IKBIP IKBKB interacting protein, Chlorocebus sabaeus [A0A0D9S0Y1]

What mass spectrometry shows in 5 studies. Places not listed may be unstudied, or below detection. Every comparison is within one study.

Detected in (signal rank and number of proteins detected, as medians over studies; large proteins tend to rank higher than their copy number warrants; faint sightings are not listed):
- Vero E6 cells: rank 830 of 5100 (2 studies, 520 to 1100)
- COS-7 cells: rank 1800 of 7900 (1 study)
- Vero E6 cells (Chlorocebus sabaeus with Severe acute respiratory syndrome coronavirus 2): rank 1300 of 4300 (4 studies, 920 to 2000)

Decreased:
- Vero E6 African green monkey kidney cells; SARS-CoV-2 infection (24 h) vs mock: 1.4× (n=3)